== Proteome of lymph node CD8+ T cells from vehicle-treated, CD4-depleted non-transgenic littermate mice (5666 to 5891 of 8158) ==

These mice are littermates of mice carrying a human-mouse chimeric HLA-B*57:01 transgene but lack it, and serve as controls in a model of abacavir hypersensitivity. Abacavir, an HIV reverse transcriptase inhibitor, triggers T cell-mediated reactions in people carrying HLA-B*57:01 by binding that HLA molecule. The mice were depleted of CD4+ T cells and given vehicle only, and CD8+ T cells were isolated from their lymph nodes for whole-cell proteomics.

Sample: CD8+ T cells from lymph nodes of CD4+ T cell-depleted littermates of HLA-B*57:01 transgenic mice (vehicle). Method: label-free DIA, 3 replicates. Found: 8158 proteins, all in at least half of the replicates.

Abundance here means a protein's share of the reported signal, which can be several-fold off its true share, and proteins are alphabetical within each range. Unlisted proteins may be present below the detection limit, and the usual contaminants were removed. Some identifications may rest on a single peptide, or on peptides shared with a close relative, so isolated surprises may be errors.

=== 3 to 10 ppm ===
Aars2 (Alanine--tRNA ligase, mitochondrial)
Abhd17a (Alpha/beta hydrolase domain-containing protein 17A)
Acbd6 (Acyl-CoA-binding domain-containing protein 6)
Actr3b (Actin-related protein 3B)
Afg2b (ATPase family gene 2 protein homolog B)
Ago3 (Protein argonaute-3)
Akr1e2 (1,5-anhydro-D-fructose reductase)
Alg1 (Chitobiosyldiphosphodolichol beta-mannosyltransferase)
Alkbh6 (Probable RNA/DNA demethylase ALKBH6)
Antkmt (Adenine nucleotide translocase lysine N-methyltransferase)
Ap4s1 (AP-4 complex subunit sigma-1)
Aph1a (Gamma-secretase subunit APH-1A)
Apobr (Apolipoprotein B receptor)
Arhgap31 (Rho GTPase-activating protein 31)
Arid5a (AT-rich interactive domain-containing protein 5A)
Arsa (Arylsulfatase A)
Atn1 (Atrophin-1)
Azi2 (5-azacytidine-induced protein 2)
Bcl7a (B-cell CLL/lymphoma 7 protein family member A)
Bfar (Bifunctional apoptosis regulator)
Blnk (B-cell linker protein)
Bltp2 (Bridge-like lipid transfer protein family member 2)
Ca6 (Carbonic anhydrase 6)
Ccdc174 (Coiled-coil domain-containing protein 174)
Ccdc91 (Coiled-coil domain-containing protein 91)
Cd63 (CD63 antigen)
Cdin1 (CDAN1-interacting nuclease 1)
Cep164 (Centrosomal protein of 164 kDa)
Cep295 (Centrosomal protein of 295 kDa)
Cgref1 (Cell growth regulator with EF hand domain protein 1)
Chchd7 (Coiled-coil-helix-coiled-coil-helix domain-containing protein 7)
Chia (Acidic mammalian chitinase)
Chic2 (Cysteine-rich hydrophobic domain-containing protein 2)
Clip2 (CAP-Gly domain-containing linker protein 2)
Cmip (C-Maf-inducing protein)
Cnot4 (CCR4-NOT transcription complex subunit 4)
Coq4 (Ubiquinone biosynthesis protein COQ4 homolog, mitochondrial)
Coq6 (Ubiquinone biosynthesis monooxygenase COQ6, mitochondrial)
Cr2 (Complement receptor type 2)
Cracr2a (EF-hand calcium-binding domain-containing protein 4B)
Creld1 (Protein disulfide isomerase Creld1)
Cryzl2 (Quinone oxidoreductase-like protein 2)
Ctsh (Pro-cathepsin H)
Cxxc5 (CXXC-type zinc finger protein 5)
Cyfip1 (Cytoplasmic FMR1-interacting protein 1)
Dcp1b (mRNA-decapping enzyme 1B)
Dcp2 (m7GpppN-mRNA hydrolase)
Dennd6a (Protein DENND6A)
Dhps (Deoxyhypusine synthase)
Dhx40 (Probable ATP-dependent RNA helicase DHX40)
Diaph3 (Protein diaphanous homolog 3)
Dip2b (Disco-interacting protein 2 homolog B)
Dnajb5 (DnaJ homolog subfamily B member 5)
Donson (Protein downstream neighbor of Son)
Dop1a (Protein DOP1A)
Drap1 (Dr1-associated corepressor)
Dynlt3 (Dynein light chain Tctex-type 3)
Ebag9 (Receptor-binding cancer antigen expressed on SiSo cells)
Elp5 (Elongator complex protein 5)
Entpd6 (Ectonucleoside triphosphate diphosphohydrolase 6)
Erc1 (ELKS/Rab6-interacting/CAST family member 1)
Esco1 (N-acetyltransferase ESCO1)
Etfbkmt (Electron transfer flavoprotein beta subunit lysine methyltransferase)
Etnk1 (Ethanolamine kinase 1)
Fbxw5 (F-box/WD repeat-containing protein 5)
Fcsk (L-fucose kinase)
Fem1c (Protein fem-1 homolog C)
Fgg (Fibrinogen gamma chain)
Foxj2 (Forkhead box protein J2)
Foxj3 (Forkhead box protein J3)
Frmd8 (FERM domain-containing protein 8)
Fzr1 (Fizzy-related protein homolog)
Gatad1 (GATA zinc finger domain-containing protein 1)
Ggcx (Vitamin K-dependent gamma-carboxylase)
Golim4 (Golgi integral membrane protein 4)
Gon4l (GON-4-like protein)
Gorasp1 (Golgi reassembly-stacking protein 1)
Gpr132 (Probable G-protein coupled receptor 132)
Gtdc1 (tRNA-queuosine alpha-mannosyltransferase)
Hmces (Abasic site processing protein HMCES)
Hmgcs1 (Hydroxymethylglutaryl-CoA synthase, cytoplasmic)
Hopx (Homeodomain-only protein)
Ifitm3 (Interferon-induced transmembrane protein 3)
Igfbp4 (Insulin-like growth factor-binding protein 4)
Ing1 (Inhibitor of growth protein 1)
Ino80d (INO80 complex subunit D)
Irak1 (Interleukin-1 receptor-associated kinase 1)
Kdm6a (Lysine-specific demethylase 6A)
Kif16b (Kinesin-like protein KIF16B)
Ktn1 (Kinectin)
Lats2 (Serine/threonine-protein kinase LATS2)
Lmtk2 (Serine/threonine-protein kinase LMTK2)
Lrrfip2 (Leucine-rich repeat flightless-interacting protein 2)
Ltf (Lactotransferrin)
Maff (Transcription factor MafF)
Map2k3 (Dual specificity mitogen-activated protein kinase kinase 3)
Mbtps1 (Membrane-bound transcription factor site-1 protease)
Med13l (Mediator of RNA polymerase II transcription subunit 13-like)
Med30 (Mediator of RNA polymerase II transcription subunit 30)
Med31 (Mediator of RNA polymerase II transcription subunit 31)
Mon1a (Vacuolar fusion protein MON1 homolog A)
Mphosph6 (M-phase phosphoprotein 6)
Mpp7 (MAGUK p55 subfamily member 7)
Mrm2 (rRNA methyltransferase 2, mitochondrial)
Mterf1b/Mterf1a (Transcription termination factor 1b, mitochondrial)
Mterf2 (Transcription termination factor 2, mitochondrial)
Mterf4 (Transcription termination factor 4, mitochondrial)
Mtmr10 (Myotubularin-related protein 10)
Mtss1 (Protein MTSS 1)
Myh11 (Myosin-11)
N4bp1 (NEDD4-binding protein 1)
Ncapg2 (Condensin-2 complex subunit G2)
Ndrg1 (Protein NDRG1)
Ndufb3 (NADH dehydrogenase [ubiquinone] 1 beta subcomplex subunit 3)
Nmnat1 (Nicotinamide/nicotinic acid mononucleotide adenylyltransferase 1)
Npat (Protein NPAT)
Nprl3 (GATOR1 complex protein NPRL3)
Nr2c1 (Nuclear receptor subfamily 2 group C member 1)
Nsmaf (Protein FAN)
Nsun4 (5-cytosine rRNA methyltransferase NSUN4)
Nthl1 (Endonuclease III-like protein 1)
Oma1 (Metalloendopeptidase OMA1, mitochondrial)
Orc1 (Origin recognition complex subunit 1)
Osbpl2 (Oxysterol-binding protein-related protein 2)
Otud7b (OTU domain-containing protein 7B)
P01864 (Ig gamma-2A chain C region secreted form)
P01881 (Ig delta chain C region secreted form)
P03987 (Ig gamma-3 chain C region)
Pabir1 (P2R1A-PPP2R2A-interacting phosphatase regulator 1)
Parp16 (Protein mono-ADP-ribosyltransferase PARP16)
Pbxip1 (Pre-B-cell leukemia transcription factor-interacting protein 1)
Pcgf5 (Polycomb group RING finger protein 5)
Pdcd2l (Programmed cell death protein 2-like)
Pdk2 ([Pyruvate dehydrogenase (acetyl-transferring)] kinase isozyme 2, mitochondrial)
Pfkfb4 (6-phosphofructo-2-kinase/fructose-2,6-bisphosphatase 4)
Pgap2 (Acyltransferase PGAP2)
Pikfyve (1-phosphatidylinositol 3-phosphate 5-kinase)
Plekhm1 (Pleckstrin homology domain-containing family M member 1)
Plscr3 (Phospholipid scramblase 3)
Pole (DNA polymerase epsilon catalytic subunit A)
Polr2m (DNA-directed RNA polymerase II subunit GRINL1A)
Ppp1r35 (Protein phosphatase 1 regulatory subunit 35)
Prg3 (Proteoglycan 3)
Pstk (L-seryl-tRNA(Sec) kinase)
Ptdss2 (Phosphatidylserine synthase 2)
Ptgs1 (Prostaglandin G/H synthase 1)
Ptk2 (Focal adhesion kinase 1)
Ptpn4 (Tyrosine-protein phosphatase non-receptor type 4)
Ptpre (Receptor-type tyrosine-protein phosphatase epsilon)
Ptrh1 (Probable peptidyl-tRNA hydrolase)
Q5EBG8 (Uncharacterized protein C1orf50 homolog)
Rab22a (Ras-related protein Rab-22A)
Rassf1 (Ras association domain-containing protein 1)
Rbm15b (Putative RNA-binding protein 15B)
Rc3h1 (Roquin-1)
Resf1 (Retroelement silencing factor 1)
Rfx7 (DNA-binding protein RFX7)
Rgl2 (Ral guanine nucleotide dissociation stimulator-like 2)
Rhbdf2 (Inactive rhomboid protein 2)
Rilpl2 (RILP-like protein 2)
Rmnd5a (E3 ubiquitin-protein ligase RMND5A)
Rnf145 (RING finger protein 145)
Rnf166 (E3 ubiquitin-protein ligase RNF166)
Rttn (Rotatin)
Runx2 (Runt-related transcription factor 2)
Rwdd2b (RWD domain-containing protein 2B)
Samsn1 (SAM domain-containing protein SAMSN-1)
Sbno2 (Protein strawberry notch homolog 2)
Sdf4 (45 kDa calcium-binding protein)
Secisbp2l (Selenocysteine insertion sequence-binding protein 2-like)
Sfn (14-3-3 protein sigma)
Sgk3 (Serine/threonine-protein kinase Sgk3)
Siah1a (E3 ubiquitin-protein ligase SIAH1A)
Slbp (Histone RNA hairpin-binding protein)
Slc26a11 (Sodium-independent sulfate anion transporter)
Slc35a2 (UDP-galactose translocator)
Slc9a6 (Sodium/hydrogen exchanger 6)
Slc9a7 (Sodium/hydrogen exchanger 7)
Slfn2 (Schlafen family member 2)
Smad5 (Mothers against decapentaplegic homolog 5)
Smn1 (Survival motor neuron protein)
Snapc4 (snRNA-activating protein complex subunit 4)
Spns1 (Protein spinster homolog 1)
Sppl2b (Signal peptide peptidase-like 2B)
Ssna1 (Microtubule nucleation factor SSNA1)
Stard3 (StAR-related lipid transfer protein 3)
Tab2 (TGF-beta-activated kinase 1 and MAP3K7-binding protein 2)
Tarbp2 (RISC-loading complex subunit TARBP2)
Tars3 (Threonine--tRNA ligase 2, cytoplasmic)
Telo2 (Telomere length regulation protein TEL2 homolog)
Tent2 (Poly(A) RNA polymerase GLD2)
Timm17a (Mitochondrial import inner membrane translocase subunit Tim17-A)
Tle5 (TLE family member 5)
Tmc8 (Transmembrane channel-like protein 8)
Tmem128 (Transmembrane protein 128)
Tmem234 (Transmembrane protein 234)
Tmem263 (Transmembrane protein 263)
Tmem97 (Sigma intracellular receptor 2)
Tmf1 (TATA element modulatory factor)
Tmod2 (Tropomodulin-2)
Tom1l2 (TOM1-like protein 2)
Top3a (DNA topoisomerase 3-alpha)
Trappc5 (Trafficking protein particle complex subunit 5)
Trim35 (E3 ubiquitin-protein ligase TRIM35)
Trim41 (E3 ubiquitin-protein ligase TRIM41)
Triobp (TRIO and F-actin-binding protein)
Trir (Telomerase RNA component interacting RNase)
Tvp23b (Golgi apparatus membrane protein TVP23 homolog B)
Ube3b (Ubiquitin-protein ligase E3B)
Ucp2 (Dicarboxylate carrier UCP2)
Uqcc2 (Ubiquinol-cytochrome c reductase complex assembly factor 2)
Urgcp (Up-regulator of cell proliferation)
Use1 (Vesicle transport protein USE1)
Usp12 (Ubiquitin carboxyl-terminal hydrolase 12)
Vps26c (Vacuolar protein sorting-associated protein 26C)
Vps37a (Vacuolar protein sorting-associated protein 37A)
Wdr41 (WD repeat-containing protein 41)
Wdr45b (WD repeat domain phosphoinositide-interacting protein 3)
Wdtc1 (WD and tetratricopeptide repeats protein 1)
Zfp62 (Zinc finger protein 62)
Zftraf1 (Zinc finger TRAF-type-containing protein 1)
Zkscan3 (Zinc finger protein with KRAB and SCAN domains 3)
Znf346 (Zinc finger protein 346)
Znf451 (E3 SUMO-protein ligase ZNF451)
Zscan26 (Zinc finger and SCAN domain-containing protein 26)
Zswim8 (Zinc finger SWIM domain-containing protein 8)